## CHLRE_09g388726v5 – Uncharacterized protein in Chlamydomonas reinhardtii

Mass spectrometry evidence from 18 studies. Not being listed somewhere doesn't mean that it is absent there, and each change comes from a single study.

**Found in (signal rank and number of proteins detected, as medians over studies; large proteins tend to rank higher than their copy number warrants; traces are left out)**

  cultured cells [rank 480 of 2300 (16 studies, middle half 340 to 700)]

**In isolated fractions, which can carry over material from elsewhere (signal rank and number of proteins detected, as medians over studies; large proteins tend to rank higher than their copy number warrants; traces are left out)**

  cultured cells, extracellular vesicles [rank 430 of 1400 (1 study)]
  cultured cells, membranes [rank 500 of 1800 (1 study)]